# Cupriavidus necator napB Periplasmic nitrate reductase, electron transfer subunit

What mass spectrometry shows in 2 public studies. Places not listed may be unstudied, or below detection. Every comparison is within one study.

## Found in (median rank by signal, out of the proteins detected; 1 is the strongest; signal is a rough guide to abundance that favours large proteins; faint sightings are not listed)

- cultured cells — rank 1500 of 4100 (1 study)

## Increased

- 5% CO2 vs 0.05% CO2 — Cupriavidus necator H16 strain 2071 autotrophic cultures — quantified only in 2071 5% CO2 (n=3)

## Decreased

- dilution rate 0.25 per h vs 0.05 per h, both fructose-limited — Cupriavidus necator H16 cells from substrate-limited chemostats — 6.8-fold (n=4)